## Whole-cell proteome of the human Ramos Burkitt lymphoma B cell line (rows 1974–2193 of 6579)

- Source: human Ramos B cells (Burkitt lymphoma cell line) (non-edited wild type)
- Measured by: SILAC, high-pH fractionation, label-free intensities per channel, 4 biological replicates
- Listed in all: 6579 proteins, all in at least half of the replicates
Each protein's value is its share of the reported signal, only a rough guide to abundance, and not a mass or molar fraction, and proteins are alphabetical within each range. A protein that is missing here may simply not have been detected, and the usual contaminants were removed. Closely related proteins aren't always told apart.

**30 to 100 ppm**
{"gene": "ABCD3", "protein_name": "ATP-binding cassette sub-family D member 3"}
{"gene": "ABHD11", "protein_name": "sn-1-specific diacylglycerol lipase ABHD11"}
{"gene": "ACSF3", "protein_name": "Malonate--CoA ligase ACSF3, mitochondrial"}
{"gene": "ADGRE5", "protein_name": "Adhesion G protein-coupled receptor E5"}
{"gene": "ADNP", "protein_name": "Activity-dependent neuroprotector homeobox protein"}
{"gene": "AHCTF1", "protein_name": "Protein ELYS"}
{"gene": "ALDH1B1", "protein_name": "Aldehyde dehydrogenase X, mitochondrial"}
{"gene": "ALG5", "protein_name": "Dolichyl-phosphate beta-glucosyltransferase"}
{"gene": "ANAPC1", "protein_name": "Anaphase-promoting complex subunit 1"}
{"gene": "APIP", "protein_name": "Methylthioribulose-1-phosphate dehydratase"}
{"gene": "ARF6", "protein_name": "ADP-ribosylation factor 6"}
{"gene": "ARHGEF6", "protein_name": "Rho guanine nucleotide exchange factor 6"}
{"gene": "ARL1", "protein_name": "ADP-ribosylation factor-like protein 1"}
{"gene": "ASMTL", "protein_name": "Probable bifunctional dTTP/UTP pyrophosphatase/methyltransferase protein"}
{"gene": "ATP5MJ", "protein_name": "ATP synthase F(0) complex subunit j, mitochondrial"}
{"gene": "ATP6V0D1", "protein_name": "V-type proton ATPase subunit d 1"}
{"gene": "ATP6V1H", "protein_name": "V-type proton ATPase subunit H"}
{"gene": "BAX", "protein_name": "Apoptosis regulator BAX"}
{"gene": "BICD2", "protein_name": "Protein bicaudal D homolog 2"}
{"gene": "BMS1", "protein_name": "Ribosome biogenesis protein BMS1 homolog"}
{"gene": "C11orf54", "protein_name": "Ester hydrolase C11orf54"}
{"gene": "CAST", "protein_name": "Calpastatin"}
{"gene": "CD22", "protein_name": "B-cell receptor CD22"}
{"gene": "CD37", "protein_name": "Leukocyte antigen CD37"}
{"gene": "CD74", "protein_name": "HLA class II histocompatibility antigen gamma chain"}
{"gene": "CDK6", "protein_name": "Cyclin-dependent kinase 6"}
{"gene": "CDKN2AIP", "protein_name": "CDKN2A-interacting protein"}
{"gene": "CHMP7", "protein_name": "Charged multivesicular body protein 7"}
{"gene": "CIAO1", "protein_name": "Probable cytosolic iron-sulfur protein assembly protein CIAO1"}
{"gene": "CNOT3", "protein_name": "CCR4-NOT transcription complex subunit 3"}
{"gene": "COG1", "protein_name": "Conserved oligomeric Golgi complex subunit 1"}
{"gene": "COG5", "protein_name": "Conserved oligomeric Golgi complex subunit 5"}
{"gene": "COG7", "protein_name": "Conserved oligomeric Golgi complex subunit 7"}
{"gene": "COX7C", "protein_name": "Cytochrome c oxidase subunit 7C, mitochondrial"}
{"gene": "CRK", "protein_name": "Adapter molecule crk"}
{"gene": "CSNK1A1/CSNK1A1L", "protein_name": "Casein kinase I isoform alpha"}
{"gene": "CTPS2", "protein_name": "CTP synthase 2"}
{"gene": "CUL5", "protein_name": "Cullin-5"}
{"gene": "CZIB", "protein_name": "CXXC motif containing zinc binding protein"}
{"gene": "DBT", "protein_name": "Lipoamide acyltransferase component of branched-chain alpha-keto acid dehydrogenase complex, mitochondrial"}
{"gene": "DCAF13", "protein_name": "DDB1- and CUL4-associated factor 13"}
{"gene": "DDRGK1", "protein_name": "DDRGK domain-containing protein 1"}
{"gene": "DDX10", "protein_name": "Probable ATP-dependent RNA helicase DDX10"}
{"gene": "DDX41", "protein_name": "Probable ATP-dependent RNA helicase DDX41"}
{"gene": "DENND4A", "protein_name": "C-myc promoter-binding protein"}
{"gene": "DHX37", "protein_name": "Probable ATP-dependent RNA helicase DHX37"}
{"gene": "DNAJC3", "protein_name": "DnaJ homolog subfamily C member 3"}
{"gene": "ECHDC1", "protein_name": "Ethylmalonyl-CoA decarboxylase"}
{"gene": "ECSIT", "protein_name": "Evolutionarily conserved signaling intermediate in Toll pathway, mitochondrial"}
{"gene": "EED", "protein_name": "Polycomb protein EED"}
{"gene": "EIF2D", "protein_name": "Eukaryotic translation initiation factor 2D"}
{"gene": "ELP2", "protein_name": "Elongator complex protein 2"}
{"gene": "EMD", "protein_name": "Emerin"}
{"gene": "EML2", "protein_name": "Echinoderm microtubule-associated protein-like 2"}
{"gene": "ERC1", "protein_name": "ELKS/Rab6-interacting/CAST family member 1"}
{"gene": "ERLIN2", "protein_name": "Erlin-2"}
{"gene": "EVL", "protein_name": "Ena/VASP-like protein"}
{"gene": "EXOSC2", "protein_name": "Exosome complex component RRP4"}
{"gene": "FADS2", "protein_name": "Acyl-CoA 6-desaturase"}
{"gene": "FAM111B", "protein_name": "Serine protease FAM111B"}
{"gene": "FAR1", "protein_name": "Fatty acyl-CoA reductase 1"}
{"gene": "FNTA", "protein_name": "Protein farnesyltransferase/geranylgeranyltransferase type-1 subunit alpha"}
{"gene": "FRG1", "protein_name": "Protein FRG1"}
{"gene": "GCC2", "protein_name": "GRIP and coiled-coil domain-containing protein 2"}
{"gene": "GFUS", "protein_name": "GDP-L-fucose synthase"}
{"gene": "GLYR1", "protein_name": "Cytokine-like nuclear factor N-PAC"}
{"gene": "GMDS", "protein_name": "GDP-mannose 4,6 dehydratase"}
{"gene": "GNAI3", "protein_name": "Guanine nucleotide-binding protein G(i) subunit alpha-3"}
{"gene": "GPD1L", "protein_name": "Glycerol-3-phosphate dehydrogenase 1-like protein"}
{"gene": "GPKOW", "protein_name": "G-patch domain and KOW motifs-containing protein"}
{"gene": "GPX4", "protein_name": "Phospholipid hydroperoxide glutathione peroxidase GPX4"}
{"gene": "GTPBP1", "protein_name": "GTP-binding protein 1"}
{"gene": "HDAC2", "protein_name": "Histone deacetylase 2"}
{"gene": "HDDC2", "protein_name": "5'-deoxynucleotidase HDDC2"}
{"gene": "HDGFL2", "protein_name": "Hepatoma-derived growth factor-related protein 2"}
{"gene": "HGH1", "protein_name": "Protein HGH1 homolog"}
{"gene": "HIP1R", "protein_name": "Huntingtin-interacting protein 1-related protein"}
{"gene": "HSD17B8", "protein_name": "(3R)-3-hydroxyacyl-CoA dehydrogenase"}
{"gene": "HSDL2", "protein_name": "Hydroxysteroid dehydrogenase-like protein 2"}
{"gene": "HSPA13", "protein_name": "Heat shock 70 kDa protein 13"}
{"gene": "IGBP1", "protein_name": "Immunoglobulin-binding protein 1"}
{"gene": "IGF2R", "protein_name": "Cation-independent mannose-6-phosphate receptor"}
{"gene": "IKZF3", "protein_name": "Zinc finger protein Aiolos"}
{"gene": "ILKAP", "protein_name": "Integrin-linked kinase-associated serine/threonine phosphatase 2C"}
{"gene": "ILVBL", "protein_name": "2-hydroxyacyl-CoA lyase 2"}
{"gene": "ITGAL", "protein_name": "Integrin alpha-L"}
{"gene": "ITSN2", "protein_name": "Intersectin-2"}
{"gene": "KIF3B", "protein_name": "Kinesin-like protein KIF3B"}
{"gene": "KYAT3", "protein_name": "Kynurenine--oxoglutarate transaminase 3"}
{"gene": "LACTB2", "protein_name": "Endoribonuclease LACTB2"}
{"gene": "LAMTOR1", "protein_name": "Ragulator complex protein LAMTOR1"}
{"gene": "LAMTOR3", "protein_name": "Ragulator complex protein LAMTOR3"}
{"gene": "LARP4B", "protein_name": "La-related protein 4B"}
{"gene": "LARP7", "protein_name": "La-related protein 7"}
{"gene": "LDAH", "protein_name": "Lipid droplet-associated hydrolase"}
{"gene": "LIN7C", "protein_name": "Protein lin-7 homolog C"}
{"gene": "LSM6", "protein_name": "U6 snRNA-associated Sm-like protein LSm6"}
{"gene": "LTN1", "protein_name": "E3 ubiquitin-protein ligase listerin"}
{"gene": "LYRM7", "protein_name": "Complex III assembly factor LYRM7"}
{"gene": "M6PR", "protein_name": "Cation-dependent mannose-6-phosphate receptor"}
{"gene": "MAD1L1", "protein_name": "Mitotic spindle assembly checkpoint protein MAD1"}
{"gene": "MAK16", "protein_name": "Protein MAK16 homolog"}
{"gene": "MAPK3", "protein_name": "Mitogen-activated protein kinase 3"}
{"gene": "MGME1", "protein_name": "Mitochondrial genome maintenance exonuclease 1"}
{"gene": "MMUT", "protein_name": "Methylmalonyl-CoA mutase, mitochondrial"}
{"gene": "MPI", "protein_name": "Mannose-6-phosphate isomerase"}
{"gene": "MPST", "protein_name": "3-mercaptopyruvate sulfurtransferase"}
{"gene": "MRPL1", "protein_name": "Large ribosomal subunit protein uL1m"}
{"gene": "MRPL10", "protein_name": "Large ribosomal subunit protein uL10m"}
{"gene": "MRPL11", "protein_name": "Large ribosomal subunit protein uL11m"}
{"gene": "MRPL19", "protein_name": "Large ribosomal subunit protein bL19m"}
{"gene": "MRPL4", "protein_name": "Large ribosomal subunit protein uL4m"}
{"gene": "MRPL49", "protein_name": "Large ribosomal subunit protein mL49"}
{"gene": "MRPS10", "protein_name": "Small ribosomal subunit protein uS10m"}
{"gene": "MRPS17", "protein_name": "Small ribosomal subunit protein uS17m"}
{"gene": "MRPS5", "protein_name": "Small ribosomal subunit protein uS5m"}
{"gene": "MTA3", "protein_name": "Metastasis-associated protein MTA3"}
{"gene": "NADK2", "protein_name": "NAD kinase 2, mitochondrial"}
{"gene": "NDC1", "protein_name": "Nucleoporin NDC1"}
{"gene": "NDUFA6", "protein_name": "NADH dehydrogenase [ubiquinone] 1 alpha subcomplex subunit 6"}
{"gene": "NDUFB4", "protein_name": "NADH dehydrogenase [ubiquinone] 1 beta subcomplex subunit 4"}
{"gene": "NDUFS4", "protein_name": "NADH dehydrogenase [ubiquinone] iron-sulfur protein 4, mitochondrial"}
{"gene": "NDUFS5", "protein_name": "NADH dehydrogenase [ubiquinone] iron-sulfur protein 5"}
{"gene": "NDUFS8", "protein_name": "NADH dehydrogenase [ubiquinone] iron-sulfur protein 8, mitochondrial"}
{"gene": "NELFB", "protein_name": "Negative elongation factor B"}
{"gene": "NFKB2", "protein_name": "Nuclear factor NF-kappa-B p100 subunit"}
{"gene": "NIFK", "protein_name": "MKI67 FHA domain-interacting nucleolar phosphoprotein"}
{"gene": "NOC3L", "protein_name": "Nucleolar complex protein 3 homolog"}
{"gene": "NRAS", "protein_name": "GTPase NRas"}
{"gene": "NRBP1", "protein_name": "Nuclear receptor-binding protein"}
{"gene": "NT5C", "protein_name": "5'(3')-deoxyribonucleotidase, cytosolic type"}
{"gene": "PAFAH1B3", "protein_name": "Platelet-activating factor acetylhydrolase IB subunit alpha1"}
{"gene": "PBRM1", "protein_name": "Protein polybromo-1"}
{"gene": "PDCL3", "protein_name": "Phosducin-like protein 3"}
{"gene": "PGRMC1", "protein_name": "Membrane-associated progesterone receptor component 1"}
{"gene": "PML", "protein_name": "Protein PML"}
{"gene": "POLA1", "protein_name": "DNA polymerase alpha catalytic subunit"}
{"gene": "POLR1B", "protein_name": "DNA-directed RNA polymerase I subunit RPA2"}
{"gene": "POU2F1/POU2F3", "protein_name": "POU domain, class 2, transcription factor 1"}
{"gene": "PPIE", "protein_name": "Peptidyl-prolyl cis-trans isomerase E"}
{"gene": "PPIL1", "protein_name": "Peptidyl-prolyl cis-trans isomerase-like 1"}
{"gene": "PPME1", "protein_name": "Protein phosphatase methylesterase 1"}
{"gene": "PPP1R10", "protein_name": "Serine/threonine-protein phosphatase 1 regulatory subunit 10"}
{"gene": "PPP4C", "protein_name": "Serine/threonine-protein phosphatase 4 catalytic subunit"}
{"gene": "PQBP1", "protein_name": "Polyglutamine-binding protein 1"}
{"gene": "PRIM1", "protein_name": "DNA primase small subunit"}
{"gene": "PRPF38A", "protein_name": "Pre-mRNA-splicing factor 38A"}
{"gene": "PTBP2", "protein_name": "Polypyrimidine tract-binding protein 2"}
{"gene": "PTGES2", "protein_name": "Prostaglandin E synthase 2"}
{"gene": "PTPA", "protein_name": "Serine/threonine-protein phosphatase 2A activator"}
{"gene": "PTRHD1", "protein_name": "Putative peptidyl-tRNA hydrolase PTRHD1"}
{"gene": "RALA", "protein_name": "Ras-related protein Ral-A"}
{"gene": "RASA4", "protein_name": "Ras GTPase-activating protein 4"}
{"gene": "RASSF2", "protein_name": "Ras association domain-containing protein 2"}
{"gene": "RBM28", "protein_name": "RNA-binding protein 28"}
{"gene": "RBM7", "protein_name": "RNA-binding protein 7"}
{"gene": "RCSD1", "protein_name": "CapZ-interacting protein"}
{"gene": "RFK", "protein_name": "Riboflavin kinase"}
{"gene": "RGS14", "protein_name": "Regulator of G-protein signaling 14"}
{"gene": "RHEB", "protein_name": "GTP-binding protein Rheb"}
{"gene": "RHOG", "protein_name": "Rho-related GTP-binding protein RhoG"}
{"gene": "RMDN1", "protein_name": "Regulator of microtubule dynamics protein 1"}
{"gene": "RNASEH2B", "protein_name": "Ribonuclease H2 subunit B"}
{"gene": "RNF20", "protein_name": "E3 ubiquitin-protein ligase BRE1A"}
{"gene": "RNMT", "protein_name": "mRNA cap guanine-N(7) methyltransferase"}
{"gene": "RPF2", "protein_name": "Ribosome production factor 2 homolog"}
{"gene": "RPL7L1", "protein_name": "Ribosomal protein uL30-like"}
{"gene": "RPP30", "protein_name": "Ribonuclease P protein subunit p30"}
{"gene": "RPRD1B", "protein_name": "Regulation of nuclear pre-mRNA domain-containing protein 1B"}
{"gene": "RRP8", "protein_name": "Ribosomal RNA-processing protein 8"}
{"gene": "RSF1", "protein_name": "Remodeling and spacing factor 1"}
{"gene": "RTF1", "protein_name": "RNA polymerase-associated protein RTF1 homolog"}
{"gene": "RTN4", "protein_name": "Reticulon-4"}
{"gene": "SDAD1", "protein_name": "Protein SDA1 homolog"}
{"gene": "SEC11A", "protein_name": "Signal peptidase complex catalytic subunit SEC11A"}
{"gene": "SEC61B", "protein_name": "Protein transport protein Sec61 subunit beta"}
{"gene": "SEMA4A", "protein_name": "Semaphorin-4A"}
{"gene": "SH3GLB2", "protein_name": "Endophilin-B2"}
{"gene": "SLC7A1", "protein_name": "High affinity cationic amino acid transporter 1"}
{"gene": "SMAD1", "protein_name": "Mothers against decapentaplegic homolog 1"}
{"gene": "SMAP", "protein_name": "Small acidic protein"}
{"gene": "SMC6", "protein_name": "Structural maintenance of chromosomes protein 6"}
{"gene": "SPCS3", "protein_name": "Signal peptidase complex subunit 3"}
{"gene": "SPEN", "protein_name": "Msx2-interacting protein"}
{"gene": "SPTLC1", "protein_name": "Serine palmitoyltransferase 1"}
{"gene": "SREK1", "protein_name": "Splicing regulatory glutamine/lysine-rich protein 1"}
{"gene": "SRPK1", "protein_name": "SRSF protein kinase 1"}
{"gene": "ST6GAL1", "protein_name": "Beta-galactoside alpha-2,6-sialyltransferase 1"}
{"gene": "STRN", "protein_name": "Striatin"}
{"gene": "STT3B", "protein_name": "Dolichyl-diphosphooligosaccharide--protein glycosyltransferase subunit STT3B"}
{"gene": "STX5", "protein_name": "Syntaxin-5"}
{"gene": "SUPV3L1", "protein_name": "ATP-dependent RNA helicase SUPV3L1, mitochondrial"}
{"gene": "SYNE1", "protein_name": "Nesprin-1"}
{"gene": "TBC1D1", "protein_name": "TBC1 domain family member 1"}
{"gene": "TBCD", "protein_name": "Tubulin-specific chaperone D"}
{"gene": "TIGAR", "protein_name": "Fructose-2,6-bisphosphatase TIGAR"}
{"gene": "TIMM9", "protein_name": "Mitochondrial import inner membrane translocase subunit Tim9"}
{"gene": "TMEM263", "protein_name": "Transmembrane protein 263"}
{"gene": "TMEM70", "protein_name": "Transmembrane protein 70, mitochondrial"}
{"gene": "TOMM5", "protein_name": "Mitochondrial import receptor subunit TOM5 homolog"}
{"gene": "TP53RK", "protein_name": "EKC/KEOPS complex subunit TP53RK"}
{"gene": "TPRKB", "protein_name": "EKC/KEOPS complex subunit TPRKB"}
{"gene": "TRRAP", "protein_name": "Transformation/transcription domain-associated protein"}
{"gene": "UAP1", "protein_name": "UDP-N-acetylhexosamine pyrophosphorylase"}
{"gene": "UBE2V1", "protein_name": "Ubiquitin-conjugating enzyme E2 variant 1"}
{"gene": "UPF2", "protein_name": "Regulator of nonsense transcripts 2"}
{"gene": "USP22", "protein_name": "Ubiquitin carboxyl-terminal hydrolase 22"}
{"gene": "USP24", "protein_name": "Ubiquitin carboxyl-terminal hydrolase 24"}
{"gene": "USP47", "protein_name": "Ubiquitin carboxyl-terminal hydrolase 47"}
{"gene": "WASF2", "protein_name": "Actin-binding protein WASF2"}
{"gene": "WASHC4", "protein_name": "WASH complex subunit 4"}
{"gene": "WDR5", "protein_name": "WD repeat-containing protein 5"}
{"gene": "WDR74", "protein_name": "WD repeat-containing protein 74"}
{"gene": "XAB2", "protein_name": "Pre-mRNA-splicing factor SYF1"}
{"gene": "YTHDC1", "protein_name": "YTH domain-containing protein 1"}
{"gene": "YTHDC2", "protein_name": "3'-5' RNA helicase YTHDC2"}
{"gene": "YTHDF2", "protein_name": "YTH domain-containing family protein 2"}
{"gene": "YTHDF3", "protein_name": "YTH domain-containing family protein 3"}
{"gene": "ZC3H4", "protein_name": "Zinc finger CCCH domain-containing protein 4"}
{"gene": "ZNG1B", "protein_name": "Zinc-regulated GTPase metalloprotein activator 1B"}